ACOT13 (Acyl-CoA thioesterase 13) in Bos taurus [F6QGE6]

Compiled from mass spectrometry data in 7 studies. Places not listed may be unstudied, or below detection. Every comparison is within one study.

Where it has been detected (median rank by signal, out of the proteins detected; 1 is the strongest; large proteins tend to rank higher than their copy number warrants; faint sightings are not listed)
- sperm  no. 300 of 1700 (3 studies, 230 to 320)
- myoblasts  no. 640 of 4800 (1 study)
- kidney  no. 730 of 5200 (1 study)
- arcuate nucleus  no. 2100 of 4300 (1 study)

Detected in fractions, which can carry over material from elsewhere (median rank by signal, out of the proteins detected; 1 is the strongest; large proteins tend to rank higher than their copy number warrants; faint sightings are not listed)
- heart, mitochondria  no. 310 of 3500 (1 study)

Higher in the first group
- primary bovine myoblast lines derived from skeletal muscle and expanded in culture; conventional differentiation medium vs undifferentiated myoblasts in myoblast medium: 1.5× (n=2)